# Rattus norvegicus Isg20l2 – Interferon-stimulated 20 kDa exonuclease-like 2

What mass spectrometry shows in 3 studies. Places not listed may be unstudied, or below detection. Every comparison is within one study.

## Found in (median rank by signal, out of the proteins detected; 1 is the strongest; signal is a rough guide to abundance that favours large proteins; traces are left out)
heart primordium; #2500 of 7200 (1 study)
primitive heart tube; #3600 of 7100 (1 study)
INS-1 cells; #3400 of 5000 (1 study)

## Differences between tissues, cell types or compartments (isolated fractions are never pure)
Rattus norvegicus INS-1E cells | nucleus vs total lysate | 4.1-fold higher (n=3)